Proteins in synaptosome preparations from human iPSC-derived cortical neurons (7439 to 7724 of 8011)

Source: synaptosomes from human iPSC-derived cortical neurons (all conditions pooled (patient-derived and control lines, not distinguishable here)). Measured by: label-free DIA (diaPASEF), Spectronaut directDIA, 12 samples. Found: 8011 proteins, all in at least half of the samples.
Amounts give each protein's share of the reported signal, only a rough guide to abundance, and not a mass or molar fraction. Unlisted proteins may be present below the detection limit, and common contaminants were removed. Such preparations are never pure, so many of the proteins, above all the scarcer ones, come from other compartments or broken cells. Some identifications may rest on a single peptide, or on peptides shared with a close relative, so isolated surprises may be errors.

  Beta-crystallin B1 (CRYBB1) [P53674]; 9.9 ppm, found in 6 of 12
  ETS translocation variant 3 (ETV3) [P41162]; 9.9 ppm, found in 10 of 12
  Bombesin receptor-activated protein C6orf89 (C6orf89) [Q6UWU4]; 9.9 ppm, found in 6 of 12
  Calpain-10 (CAPN10) [Q9HC96]; 9.9 ppm, found in 10 of 12
  CCAAT/enhancer-binding protein zeta (CEBPZ) [Q03701]; 9.9 ppm, found in 6 of 12
  Folliculin-interacting protein 2 (FNIP2) [Q9P278]; 9.9 ppm, found in 11 of 12
  DNA (cytosine-5)-methyltransferase 3A (DNMT3A) [Q9Y6K1]; 9.9 ppm, found in 11 of 12
  Transcription regulator protein BACH1 (BACH1) [O14867]; 9.9 ppm, found in 9 of 12
  Nuclear envelope phosphatase-regulatory subunit 1 (CNEP1R1) [Q8N9A8]; 9.9 ppm, found in 8 of 12
  Vascular endothelial growth factor A, long form (VEGFA) [P15692]; 9.9 ppm, found in 10 of 12
  Retinoblastoma-like protein 2 (RBL2) [Q08999]; 9.9 ppm, found in 9 of 12
  Growth arrest-specific protein 1 (GAS1) [P54826]; 9.8 ppm, found in 10 of 12
  WD repeat domain-containing protein 83 (WDR83) [Q9BRX9]; 9.8 ppm, found in 7 of 12
  FERM domain-containing protein 4B (FRMD4B) [Q9Y2L6]; 9.8 ppm, found in 9 of 12
  Phosphatidylinositol 4-phosphate 5-kinase-like protein 1 (PIP5KL1) [Q5T9C9]; 9.8 ppm, found in 9 of 12
  Mannosyl-oligosaccharide 1,2-alpha-mannosidase IC (MAN1C1) [Q9NR34]; 9.8 ppm, found in 8 of 12
  Myelin transcription factor 1 (MYT1) [Q01538]; 9.8 ppm
  Copper-transporting ATPase 1 (ATP7A) [Q04656]; 9.8 ppm, found in 8 of 12
  Metabotropic glutamate receptor 4 (GRM4) [Q14833]; 9.8 ppm, found in 6 of 12
  Butyrophilin subfamily 3 member A3 (BTN3A3) [O00478]; 9.8 ppm, found in 9 of 12
  Protein adenylyltransferase FICD (FICD) [Q9BVA6]; 9.8 ppm, found in 9 of 12
  Protein arginine N-methyltransferase 7 (PRMT7) [Q9NVM4]; 9.7 ppm, found in 6 of 12
  Clathrin heavy chain 2 (CLTCL1) [P53675]; 9.7 ppm, found in 7 of 12
  Kelch-like protein 12 (KLHL12) [Q53G59]; 9.7 ppm, found in 6 of 12
  Integrator complex subunit 1 (INTS1) [Q8N201]; 9.7 ppm, found in 11 of 12
  N-acetylgalactosaminyltransferase 7 (GALNT7) [Q86SF2]; 9.7 ppm, found in 10 of 12
  Alpha-catulin (CTNNAL1) [Q9UBT7]; 9.7 ppm, found in 6 of 12
  Membrane-associated phosphatidylinositol transfer protein 2 (PITPNM2) [Q9BZ72]; 9.7 ppm, found in 9 of 12
  Nucleolar protein 4 (NOL4) [O94818]; 9.7 ppm, found in 9 of 12
  CD44 antigen (CD44) [P16070]; 9.7 ppm
  Mitochondrial glycine transporter (SLC25A38) [Q96DW6]; 9.6 ppm, found in 6 of 12
  Centrosomal protein of 78 kDa (CEP78) [Q5JTW2]; 9.6 ppm
  AP-4 complex accessory subunit Tepsin (TEPSIN) [Q96N21]; 9.6 ppm, found in 11 of 12
  tRNA wybutosine-synthesizing protein 4 (LCMT2) [O60294]; 9.6 ppm, found in 11 of 12
  C2 domain-containing protein 3 (C2CD3) [Q4AC94]; 9.6 ppm, found in 11 of 12
  Tissue factor (F3) [P13726]; 9.5 ppm, found in 10 of 12
  Tripartite motif-containing protein 59 (TRIM59) [Q8IWR1]; 9.5 ppm, found in 6 of 12
  Transcriptional activator MN1 (MN1) [Q10571]; 9.5 ppm, found in 10 of 12
  NF-kappa-B inhibitor beta (NFKBIB) [Q15653]; 9.5 ppm, found in 7 of 12
  Gamma-glutamylaminecyclotransferase (GGACT) [Q9BVM4]; 9.5 ppm, found in 6 of 12
  MORC family CW-type zinc finger protein 3 (MORC3) [Q14149]; 9.5 ppm, found in 9 of 12
  Ligand of Numb protein X 2 (LNX2) [Q8N448]; 9.5 ppm, found in 11 of 12
  Guanine nucleotide-binding protein G(I)/G(S)/G(O) subunit gamma-8 (GNG8) [Q9UK08]; 9.5 ppm, found in 6 of 12
  Max-like protein X (MLX) [Q9UH92]; 9.5 ppm, found in 10 of 12
  Suppressor of cytokine signaling 2 (SOCS2) [O14508]; 9.5 ppm, found in 10 of 12
  Protein SREK1IP1 (SREK1IP1) [Q8N9Q2]; 9.5 ppm, found in 10 of 12
  Contactin-3 (CNTN3) [Q9P232]; 9.5 ppm, found in 9 of 12
  CUB and sushi domain-containing protein 3 (CSMD3) [Q7Z407]; 9.5 ppm, found in 6 of 12
  Dual serine/threonine and tyrosine protein kinase (DSTYK) [Q6XUX3]; 9.5 ppm, found in 8 of 12
  Protein S100-A16 (S100A16) [Q96FQ6]; 9.5 ppm, found in 7 of 12
  Delta-like protein 3 (DLL3) [Q9NYJ7]; 9.4 ppm, found in 8 of 12
  Huntingtin-interacting protein K (HYPK) [Q9NX55]; 9.4 ppm, found in 10 of 12
  Protein Wnt-5a (WNT5A) [P41221]; 9.4 ppm, found in 8 of 12
  Solute carrier family 35 member F1 (SLC35F1) [Q5T1Q4]; 9.4 ppm, found in 8 of 12
  Basic immunoglobulin-like variable motif-containing protein (BIVM) [Q86UB2]; 9.4 ppm, found in 10 of 12
  Histone-lysine N-methyltransferase SETD2 (SETD2) [Q9BYW2]; 9.4 ppm, found in 11 of 12
  Protein sel-1 homolog 3 (SEL1L3) [Q68CR1]; 9.4 ppm, found in 8 of 12
  tRNA (guanine-N(7)-)-methyltransferase (METTL1) [Q9UBP6]; 9.4 ppm, found in 8 of 12
  tRNA-queuosine alpha-mannosyltransferase (GTDC1) [Q4AE62]; 9.4 ppm, found in 10 of 12
  GAS2-like protein 3 (GAS2L3) [Q86XJ1]; 9.3 ppm, found in 11 of 12
  ADP-ribosyl cyclase/cyclic ADP-ribose hydrolase 1 (CD38) [P28907]; 9.3 ppm, found in 6 of 12
  StAR-related lipid transfer protein 7, mitochondrial (STARD7) [Q9NQZ5]; 9.3 ppm, found in 9 of 12
  Nuclear factor related to kappa-B-binding protein (NFRKB) [Q6P4R8]; 9.3 ppm
  E3 ubiquitin-protein ligase RNF168 (RNF168) [Q8IYW5]; 9.3 ppm, found in 10 of 12
  UDP-galactose translocator (SLC35A2) [P78381]; 9.2 ppm, found in 7 of 12
  Collagen alpha-1(XXVI) chain (COL26A1) [Q96A83]; 9.2 ppm, found in 7 of 12
  Nephronectin (NPNT) [Q6UXI9]; 9.2 ppm, found in 8 of 12
  E3 ubiquitin-protein ligase MARCHF7 (MARCHF7) [Q9H992]; 9.2 ppm, found in 8 of 12
  Plakophilin-2 (PKP2) [Q99959]; 9.1 ppm, found in 8 of 12
  LHFPL tetraspan subfamily member 4 protein (LHFPL4) [Q7Z7J7]; 9.1 ppm, found in 6 of 12
  Cerebellar degeneration-related protein 2 (CDR2) [Q01850]; 9.1 ppm, found in 9 of 12
  Metal cation symporter ZIP14 (SLC39A14) [Q15043]; 9.1 ppm, found in 9 of 12
  Ras GTPase-activating-like protein IQGAP3 (IQGAP3) [Q86VI3]; 9.1 ppm
  Serine/threonine-protein kinase Nek4 (NEK4) [P51957]; 9.1 ppm
  Tubby-related protein 3 (TULP3) [O75386]; 9.1 ppm, found in 7 of 12
  Speckle targeted PIP5K1A-regulated poly(A) polymerase (TUT1) [Q9H6E5]; 9.1 ppm, found in 7 of 12
  Zinc finger protein 501 (ZNF501) [Q96CX3]; 9.1 ppm, found in 10 of 12
  Mediator of RNA polymerase II transcription subunit 12 (MED12) [Q93074]; 9.1 ppm
  Alpha- and gamma-adaptin-binding protein p34 (AAGAB) [Q6PD74]; 9 ppm, found in 10 of 12
  Islet cell autoantigen 1 (ICA1) [Q05084]; 9 ppm, found in 8 of 12
  Tetratricopeptide repeat protein 39C (TTC39C) [Q8N584]; 9 ppm, found in 11 of 12
  Fanconi anemia group D2 protein (FANCD2) [Q9BXW9]; 9 ppm, found in 11 of 12
  Mitogen-activated protein kinase kinase kinase 2 (MAP3K2) [Q9Y2U5]; 9 ppm, found in 11 of 12
  Intraflagellar transport protein 88 homolog (IFT88) [Q13099]; 9 ppm, found in 10 of 12
  Presenilin-2 (PSEN2) [P49810]; 9 ppm, found in 6 of 12
  Plexin-B3 (PLXNB3) [Q9ULL4]; 9 ppm, found in 9 of 12
  Cyclin-dependent kinase 12 (CDK12) [Q9NYV4]; 9 ppm
  Lysosomal-trafficking regulator (LYST) [Q99698]; 9 ppm
  Zinc finger protein 462 (ZNF462) [Q96JM2]; 9 ppm
  Retrotransposon Gag-like protein 8C (RTL8C) [A6ZKI3]; 8.9 ppm, found in 10 of 12
  Nucleic acid dioxygenase ALKBH1 (ALKBH1) [Q13686]; 8.9 ppm, found in 9 of 12
  Microspherule protein 1 (MCRS1) [Q96EZ8]; 8.9 ppm, found in 6 of 12
  Ribosomal RNA processing protein 36 homolog (RRP36) [Q96EU6]; 8.9 ppm, found in 8 of 12
  Centrosomal P4.1-associated protein (CPAP) [Q9HC77]; 8.9 ppm, found in 8 of 12
  cAMP-dependent protein kinase inhibitor alpha (PKIA) [P61925]; 8.9 ppm
  Sphingomyelin phosphodiesterase 2 (SMPD2) [O60906]; 8.9 ppm, found in 8 of 12
  Transmembrane protein 181 (TMEM181) [Q9P2C4]; 8.9 ppm, found in 10 of 12
  Caspase-2 (CASP2) [P42575]; 8.9 ppm, found in 9 of 12
  Lysine-specific histone demethylase 2 (KDM1B) [Q8NB78]; 8.8 ppm, found in 11 of 12
  Protein S100-A11 (S100A11) [P31949]; 8.8 ppm, found in 7 of 12
  Palmitoyltransferase ZDHHC15 (ZDHHC15) [Q96MV8]; 8.8 ppm, found in 7 of 12
  Calcineurin-binding protein cabin-1 (CABIN1) [Q9Y6J0]; 8.8 ppm, found in 7 of 12
  Transcription initiation protein SPT3 homolog (SUPT3H) [O75486]; 8.8 ppm, found in 10 of 12
  Trinucleotide repeat-containing gene 18 protein (TNRC18) [O15417]; 8.8 ppm, found in 8 of 12
  Origin recognition complex subunit 3 (ORC3) [Q9UBD5]; 8.8 ppm, found in 9 of 12
  Phagosome assembly factor 1 (PHAF1) [Q9BSU1]; 8.8 ppm
  Mitochondrial import inner membrane translocase subunit Tim10 (TIMM10) [P62072]; 8.8 ppm, found in 6 of 12
  Lymphocyte function-associated antigen 3 (CD58) [P19256]; 8.8 ppm, found in 6 of 12
  Aminomethyltransferase, mitochondrial (AMT) [P48728]; 8.8 ppm, found in 9 of 12
  Protein disulfide isomerase CRELD2 (CRELD2) [Q6UXH1]; 8.8 ppm, found in 8 of 12
  Zinc finger protein 703 (ZNF703) [Q9H7S9]; 8.8 ppm, found in 11 of 12
  MAP7 domain-containing protein 3 (MAP7D3) [Q8IWC1]; 8.7 ppm, found in 9 of 12
  Angiogenic factor with G patch and FHA domains 1 (AGGF1) [Q8N302]; 8.7 ppm, found in 11 of 12
  Nuclear envelope pore membrane protein POM 121C (POM121C/POM121) [A8CG34]; 8.7 ppm, found in 10 of 12
  Josephin-2 (JOSD2) [Q8TAC2]; 8.7 ppm, found in 8 of 12
  PX domain-containing protein 1 (PXDC1) [Q5TGL8]; 8.7 ppm, found in 7 of 12
  Zinc finger protein 48 (ZNF48) [Q96MX3]; 8.7 ppm, found in 6 of 12
  Zinc finger protein GLI2 (GLI2) [P10070]; 8.7 ppm
  Protein S100-B (S100B) [P04271]; 8.7 ppm, found in 7 of 12
  Coiled-coil domain-containing protein 28A (CCDC28A) [Q8IWP9]; 8.7 ppm, found in 9 of 12
  rRNA methyltransferase 1, mitochondrial (MRM1) [Q6IN84]; 8.7 ppm, found in 9 of 12
  Peroxisomal biogenesis factor 3 (PEX3) [P56589]; 8.7 ppm, found in 8 of 12
  cGMP-inhibited 3',5'-cyclic phosphodiesterase 3A (PDE3A) [Q14432]; 8.7 ppm, found in 9 of 12
  Ankyrin repeat domain-containing protein 6 (ANKRD6) [Q9Y2G4]; 8.7 ppm, found in 8 of 12
  Filamin-A-interacting protein 1 (FILIP1) [Q7Z7B0]; 8.6 ppm, found in 9 of 12
  Nuclear factor of activated T-cells, cytoplasmic 4 (NFATC4) [Q14934]; 8.6 ppm, found in 6 of 12
  Uncharacterized protein KIAA0232 (KIAA0232) [Q92628]; 8.6 ppm, found in 7 of 12
  Inositol polyphosphate 1-phosphatase (INPP1) [P49441]; 8.6 ppm, found in 11 of 12
  MAPK-interacting and spindle-stabilizing protein-like (MAPK1IP1L) [Q8NDC0]; 8.6 ppm, found in 9 of 12
  Nucleolar protein 10 (NOL10) [Q9BSC4]; 8.6 ppm, found in 7 of 12
  Paraneoplastic antigen Ma1 (PNMA1) [Q8ND90]; 8.6 ppm, found in 8 of 12
  A-kinase anchor protein 7 isoforms alpha and beta (AKAP7) [O43687]; 8.6 ppm, found in 6 of 12
  Protein phosphatase 1 regulatory subunit 1B (PPP1R1B) [Q9UD71]; 8.5 ppm, found in 7 of 12
  All trans-polyprenyl-diphosphate synthase PDSS2 (PDSS2) [Q86YH6]; 8.5 ppm, found in 8 of 12
  Protein sprouty homolog 3 (SPRY3) [O43610]; 8.5 ppm, found in 6 of 12
  Muscular LMNA-interacting protein (MLIP) [Q5VWP3]; 8.5 ppm, found in 10 of 12
  Histone-lysine N-methyltransferase NSD3 (NSD3) [Q9BZ95]; 8.5 ppm
  MAGUK p55 subfamily member 7 (MPP7) [Q5T2T1]; 8.5 ppm, found in 8 of 12
  Keratinocyte-associated transmembrane protein 2 (KCT2) [Q8NC54]; 8.5 ppm, found in 6 of 12
  Voltage-gated inwardly rectifying potassium channel KCNH2 (KCNH2) [Q12809]; 8.5 ppm, found in 8 of 12
  Phosphatidylinositol-3,5-bisphosphate 3-phosphatase MTMR4 (MTMR4) [Q9NYA4]; 8.5 ppm, found in 9 of 12
  Cysteine dioxygenase type 1 (CDO1) [Q16878]; 8.5 ppm, found in 6 of 12
  Beta-1,4-galactosyltransferase 5 (B4GALT5) [O43286]; 8.4 ppm, found in 8 of 12
  Ribonuclease H2 subunit B (RNASEH2B) [Q5TBB1]; 8.4 ppm, found in 10 of 12
  tRNA wybutosine-synthesizing protein 5 (TYW5) [A2RUC4]; 8.4 ppm, found in 6 of 12
  DALR anticodon-binding domain-containing protein 3 (DALRD3) [Q5D0E6]; 8.4 ppm
  Lactosylceramide alpha-2,3-sialyltransferase (ST3GAL5) [Q9UNP4]; 8.4 ppm, found in 7 of 12
  Low-density lipoprotein receptor-related protein 11 (LRP11) [Q86VZ4]; 8.4 ppm, found in 8 of 12
  Transcription factor SOX-8 (SOX8) [P57073]; 8.4 ppm, found in 7 of 12
  Molybdenum cofactor biosynthesis protein 1 (MOCS1) [Q9NZB8]; 8.4 ppm, found in 8 of 12
  Protein zer-1 homolog (ZER1) [Q7Z7L7]; 8.4 ppm, found in 11 of 12
  Suppressor APC domain-containing protein 2 (SAPCD2) [Q86UD0]; 8.4 ppm, found in 11 of 12
  Potassium voltage-gated channel subfamily A member 2 (KCNA2) [P16389]; 8.4 ppm, found in 7 of 12
  Fibrillin-3 (FBN3) [Q75N90]; 8.3 ppm, found in 10 of 12
  G2/mitotic-specific cyclin-B1 (CCNB1) [P14635]; 8.3 ppm, found in 11 of 12
  Equilibrative nucleoside transporter 1 (SLC29A1) [Q99808]; 8.3 ppm, found in 8 of 12
  Leucine-rich repeat-containing protein 24 (LRRC24) [Q50LG9]; 8.2 ppm, found in 9 of 12
  Sentrin-specific protease 6 (SENP6) [Q9GZR1]; 8.2 ppm, found in 6 of 12
  FRAS1-related extracellular matrix protein 2 (FREM2) [Q5SZK8]; 8.2 ppm, found in 10 of 12
  Programmed cell death protein 2 (PDCD2) [Q16342]; 8.2 ppm, found in 9 of 12
  Ankyrin repeat domain-containing protein 39 (ANKRD39) [Q53RE8]; 8.2 ppm, found in 7 of 12
  Zinc finger protein 414 (ZNF414) [Q96IQ9]; 8.2 ppm, found in 6 of 12
  Retrotransposon Gag-like protein 6 (RTL6) [Q6ICC9]; 8.2 ppm, found in 8 of 12
  Serine/threonine-protein kinase PLK1 (PLK1) [P53350]; 8.2 ppm, found in 8 of 12
  P2X purinoceptor 4 (P2RX4) [Q99571]; 8.1 ppm, found in 8 of 12
  Synaptic vesicle 2-related protein (SVOP) [Q8N4V2]; 8.1 ppm, found in 10 of 12
  F-box/LRR-repeat protein 7 (FBXL7) [Q9UJT9]; 8.1 ppm
  Interferon gamma receptor 1 (IFNGR1) [P15260]; 8.1 ppm, found in 10 of 12
  Protein lin-54 homolog (LIN54) [Q6MZP7]; 8.1 ppm, found in 11 of 12
  Collagen alpha-1(XI) chain (COL11A1) [P12107]; 8.1 ppm, found in 10 of 12
  Mothers against decapentaplegic homolog 3 (SMAD3) [P84022]; 8 ppm, found in 9 of 12
  Tubby-related protein 4 (TULP4) [Q9NRJ4]; 8 ppm, found in 8 of 12
  PAX-interacting protein 1 (PAXIP1) [Q6ZW49]; 8 ppm, found in 11 of 12
  C2 domain-containing protein 2 (C2CD2) [Q9Y426]; 8 ppm, found in 9 of 12
  TBC1 domain family member 25 (TBC1D25) [Q3MII6]; 8 ppm, found in 8 of 12
  G-protein coupled receptor-associated sorting protein 1 (GPRASP1) [Q5JY77]; 8 ppm, found in 7 of 12
  F-box/LRR-repeat protein 4 (FBXL4) [Q9UKA2]; 7.9 ppm, found in 9 of 12
  G-protein coupled receptor family C group 5 member C (GPRC5C) [Q9NQ84]; 7.9 ppm, found in 9 of 12
  Low-density lipoprotein receptor-related protein 12 (LRP12) [Q9Y561]; 7.9 ppm, found in 9 of 12
  Brain and acute leukemia cytoplasmic protein (BAALC) [Q8WXS3]; 7.9 ppm, found in 6 of 12
  Trophinin (TRO) [Q12816]; 7.9 ppm
  Probable JmjC domain-containing histone demethylation protein 2C (JMJD1C) [Q15652]; 7.9 ppm, found in 10 of 12
  Terminal nucleotidyltransferase 4B (TENT4B) [Q8NDF8]; 7.9 ppm
  Monocarboxylate transporter 2 (SLC16A7) [O60669]; 7.9 ppm, found in 10 of 12
  Thioredoxin domain-containing protein 16 (TXNDC16) [Q9P2K2]; 7.9 ppm, found in 11 of 12
  Protein FAM76A (FAM76A) [Q8TAV0]; 7.9 ppm, found in 7 of 12
  CAP-Gly domain-containing linker protein 4 (CLIP4) [Q8N3C7]; 7.9 ppm
  Thyroid transcription factor 1-associated protein 26 (CCDC59) [Q9P031]; 7.9 ppm, found in 8 of 12
  Lysine-specific demethylase 6A (KDM6A) [O15550]; 7.9 ppm, found in 8 of 12
  Double-stranded RNA-specific editase 1 (ADARB1) [P78563]; 7.9 ppm, found in 8 of 12
  Protein disulfide isomerase CRELD1 (CRELD1) [Q96HD1]; 7.8 ppm, found in 10 of 12
  HUWE1-associated protein modifying stress responses 1 (HAPSTR1) [Q14CZ0]; 7.8 ppm, found in 11 of 12
  Protein tyrosine phosphatase type IVA 3 (PTP4A3) [O75365]; 7.8 ppm, found in 8 of 12
  NAD-dependent protein deacetylase sirtuin-1 (SIRT1) [Q96EB6]; 7.8 ppm, found in 10 of 12
  Glutathione peroxidase 7 (GPX7) [Q96SL4]; 7.8 ppm, found in 9 of 12
  Tumor necrosis factor receptor superfamily member 19L (RELT) [Q969Z4]; 7.8 ppm, found in 6 of 12
  Amyloid protein-binding protein 2 (APPBP2) [Q92624]; 7.8 ppm, found in 7 of 12
  Semaphorin-4F (SEMA4F) [O95754]; 7.8 ppm, found in 9 of 12
  Discoidin, CUB and LCCL domain-containing protein 2 (DCBLD2) [Q96PD2]; 7.8 ppm, found in 10 of 12
  DIS3-like exonuclease 1 (DIS3L) [Q8TF46]; 7.8 ppm, found in 7 of 12
  Transmembrane protein 151A (TMEM151A) [Q8N4L1]; 7.7 ppm, found in 9 of 12
  SID1 transmembrane family member 2 (SIDT2) [Q8NBJ9]; 7.7 ppm, found in 8 of 12
  Aprataxin (APTX) [Q7Z2E3]; 7.7 ppm, found in 8 of 12
  ESF1 homolog (ESF1) [Q9H501]; 7.7 ppm, found in 10 of 12
  Protein RRP5 homolog (PDCD11) [Q14690]; 7.7 ppm, found in 6 of 12
  Protein Jade-3 (JADE3) [Q92613]; 7.7 ppm, found in 9 of 12
  Polyprenal reductase (SRD5A3) [Q9H8P0]; 7.7 ppm, found in 7 of 12
  Ubiquinol-cytochrome c reductase complex assembly factor 5 (UQCC5) [Q8WVI0]; 7.7 ppm, found in 6 of 12
  DNA-directed RNA polymerases I, II, and III subunit RPABC4 (POLR2K) [P53803]; 7.6 ppm, found in 7 of 12
  Contactin-5 (CNTN5) [O94779]; 7.6 ppm, found in 11 of 12
  Ectoderm-neural cortex protein 1 (ENC1) [O14682]; 7.6 ppm
  Delta and Notch-like epidermal growth factor-related receptor (DNER) [Q8NFT8]; 7.6 ppm, found in 9 of 12
  Centrosome-associated protein 350 (CEP350) [Q5VT06]; 7.6 ppm
  Motile sperm domain-containing protein 1 (MOSPD1) [Q9UJG1]; 7.6 ppm, found in 7 of 12
  Ubiquitin-conjugating enzyme E2 E2 (UBE2E2) [Q96LR5]; 7.6 ppm, found in 11 of 12
  Small integral membrane protein 11 (SMIM11) [P58511]; 7.6 ppm, found in 8 of 12
  Phosphatidylinositol 4-phosphate 5-kinase type-1 beta (PIP5K1B) [O14986]; 7.6 ppm, found in 7 of 12
  Protocadherin beta-5 (PCDHB5) [Q9Y5E4]; 7.6 ppm, found in 9 of 12
  Fibrosin-1-like protein (FBRSL1) [Q9HCM7]; 7.6 ppm, found in 7 of 12
  Copine-8 (CPNE8) [Q86YQ8]; 7.6 ppm, found in 6 of 12
  Zinc finger protein 445 (ZNF445) [P59923]; 7.6 ppm, found in 11 of 12
  Plastin-1 (PLS1) [Q14651]; 7.6 ppm, found in 8 of 12
  Ankyrin repeat and SOCS box protein 1 (ASB1) [Q9Y576]; 7.5 ppm, found in 7 of 12
  Zinc finger protein 536 (ZNF536) [O15090]; 7.5 ppm, found in 8 of 12
  BET1-like protein (BET1L) [Q9NYM9]; 7.5 ppm, found in 7 of 12
  Pseudouridine-5'-phosphatase (PUDP) [Q08623]; 7.5 ppm, found in 6 of 12
  tRNA (carboxymethyluridine(34)-5-O)-methyltransferase ALKBH8 (ALKBH8) [Q96BT7]; 7.5 ppm, found in 7 of 12
  Transcription factor MafG (MAFG) [O15525]; 7.5 ppm, found in 7 of 12
  Dolichyl pyrophosphate Glc1Man9GlcNAc2 alpha-1,3-glucosyltransferase (ALG8) [Q9BVK2]; 7.5 ppm, found in 9 of 12
  Transcriptional-regulating factor 1 (TRERF1) [Q96PN7]; 7.5 ppm, found in 7 of 12
  Homeobox protein DLX-6 (DLX6) [P56179]; 7.5 ppm, found in 7 of 12
  Very long chain fatty acid elongase 6 (ELOVL6) [Q9H5J4]; 7.5 ppm, found in 10 of 12
  WD repeat domain phosphoinositide-interacting protein 4 (WDR45) [Q9Y484]; 7.5 ppm, found in 8 of 12
  Tetraspanin-31 (TSPAN31) [Q12999]; 7.5 ppm, found in 10 of 12
  Peroxidasin homolog (PXDN) [Q92626]; 7.4 ppm, found in 8 of 12
  Zinc finger protein 362 (ZNF362) [Q5T0B9]; 7.4 ppm, found in 8 of 12
  Migration and invasion-inhibitory protein (MIIP) [Q5JXC2]; 7.4 ppm, found in 10 of 12
  18S rRNA aminocarboxypropyltransferase (TSR3) [Q9UJK0]; 7.4 ppm, found in 11 of 12
  Small G protein signaling modulator 1 (SGSM1) [Q2NKQ1]; 7.4 ppm
  Tudor domain-containing protein 7 (TDRD7) [Q8NHU6]; 7.4 ppm, found in 7 of 12
  E3 ubiquitin-protein ligase RLIM (RLIM) [Q9NVW2]; 7.4 ppm, found in 7 of 12
  Reelin (RELN) [P78509]; 7.4 ppm, found in 8 of 12
  MIT domain-containing protein 1 (MITD1) [Q8WV92]; 7.4 ppm, found in 9 of 12
  Sprouty-related, EVH1 domain-containing protein 3 (SPRED3) [Q2MJR0]; 7.3 ppm, found in 6 of 12
  DNA polymerase alpha catalytic subunit (POLA1) [P09884]; 7.3 ppm
  Inositol polyphosphate multikinase (IPMK) [Q8NFU5]; 7.3 ppm
  Histone-lysine N-methyltransferase EZH2 (EZH2) [Q15910]; 7.3 ppm, found in 8 of 12
  Cyclin-T2 (CCNT2) [O60583]; 7.3 ppm
  EF-hand domain-containing protein D1 (EFHD1) [Q9BUP0]; 7.3 ppm, found in 6 of 12
  Leucine-rich repeat and fibronectin type-III domain-containing protein 2 (LRFN2) [Q9ULH4]; 7.3 ppm, found in 8 of 12
  Guanine nucleotide exchange factor subunit RIC1 (RIC1) [Q4ADV7]; 7.3 ppm, found in 6 of 12
  Protein MIS12 homolog (MIS12) [Q9H081]; 7.3 ppm, found in 7 of 12
  Cyclin-dependent kinases regulatory subunit 2 (CKS2) [P33552]; 7.3 ppm, found in 6 of 12
  Mediator of RNA polymerase II transcription subunit 23 (MED23) [Q9ULK4]; 7.2 ppm
  Nuclear factor of activated T-cells 5 (NFAT5) [O94916]; 7.2 ppm
  NF-kappa-B inhibitor-like protein 1 (NFKBIL1) [Q9UBC1]; 7.2 ppm, found in 9 of 12
  Nck-associated protein 5 (NCKAP5) [O14513]; 7.2 ppm, found in 7 of 12
  Uncharacterized protein NKAPD1 (NKAPD1) [Q6ZUT1]; 7.2 ppm, found in 6 of 12
  Interferon-related developmental regulator 1 (IFRD1) [O00458]; 7.2 ppm, found in 8 of 12
  Taperin (TPRN) [Q4KMQ1]; 7.2 ppm, found in 8 of 12
  Centrosomal protein of 290 kDa (CEP290) [O15078]; 7.1 ppm, found in 7 of 12
  Nicolin-1 (NICN1) [Q9BSH3]; 7.1 ppm, found in 7 of 12
  Membrane protein MLC1 (MLC1) [Q15049]; 7.1 ppm, found in 8 of 12
  Leucine-rich repeat-containing protein 4C (LRRC4C) [Q9HCJ2]; 7.1 ppm, found in 7 of 12
  Nicotinamide/nicotinic acid mononucleotide adenylyltransferase 3 (NMNAT3) [Q96T66]; 7.1 ppm, found in 6 of 12
  Transcription initiation factor TFIID subunit 8 (TAF8) [Q7Z7C8]; 7.1 ppm, found in 9 of 12
  Delta-sarcoglycan (SGCD) [Q92629]; 7 ppm, found in 6 of 12
  Nucleolar protein 12 (NOL12) [Q9UGY1]; 7 ppm, found in 8 of 12
  Proteinase-activated receptor 1 (F2R) [P25116]; 7 ppm, found in 10 of 12
  PR domain zinc finger protein 10 (PRDM10) [Q9NQV6]; 7 ppm, found in 6 of 12
  Zinc finger protein 592 (ZNF592) [Q92610]; 7 ppm, found in 9 of 12
  WD repeat-containing protein 62 (WDR62) [O43379]; 7 ppm, found in 11 of 12
  mRNA export factor GLE1 (GLE1) [Q53GS7]; 7 ppm, found in 10 of 12
  ATPase PAAT (PAAT) [Q9H8K7]; 7 ppm, found in 9 of 12
  Serine/threonine-protein kinase D3 (PRKD3) [O94806]; 7 ppm, found in 9 of 12
  Zinc finger protein 423 (ZNF423) [Q2M1K9]; 7 ppm, found in 7 of 12
  Ras-specific guanine nucleotide-releasing factor 1 (RASGRF1) [Q13972]; 7 ppm, found in 11 of 12
  MICAL-like protein 2 (MICALL2) [Q8IY33]; 7 ppm, found in 9 of 12
  E3 ubiquitin-protein ligase MIB2 (MIB2) [Q96AX9]; 6.9 ppm, found in 9 of 12
  Disks large-associated protein 2 (DLGAP2) [Q9P1A6]; 6.9 ppm, found in 7 of 12
  Nitric oxide-associated protein 1 (NOA1) [Q8NC60]; 6.9 ppm, found in 9 of 12
  Synaptic plasticity regulator PANTS (C22orf39) [Q6P5X5]; 6.9 ppm, found in 9 of 12
  Histone-lysine N-methyltransferase PRDM16 (PRDM16) [Q9HAZ2]; 6.8 ppm, found in 10 of 12
  NAD-dependent protein deacylase sirtuin-6 (SIRT6) [Q8N6T7]; 6.8 ppm, found in 7 of 12
  Protein FAM185A (FAM185A) [Q8N0U4]; 6.8 ppm, found in 8 of 12
  G2 and S phase-expressed protein 1 (GTSE1) [Q9NYZ3]; 6.8 ppm